# RPTOR (Regulatory associated protein of MTOR complex 1), Chlorocebus sabaeus [A0A0D9S4E2]

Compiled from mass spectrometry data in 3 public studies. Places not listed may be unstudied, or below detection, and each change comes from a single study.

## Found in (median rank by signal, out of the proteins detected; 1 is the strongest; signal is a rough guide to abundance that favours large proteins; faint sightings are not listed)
COS-7 cells  #3100 of 7900 (1 study)
Vero E6 cells (Chlorocebus sabaeus with Severe acute respiratory syndrome coronavirus 2)  #2900 of 5200 (2 studies, 2400 to 3400)
Vero E6 cells  #3000 of 5100 (2 studies, 2100 to 3800)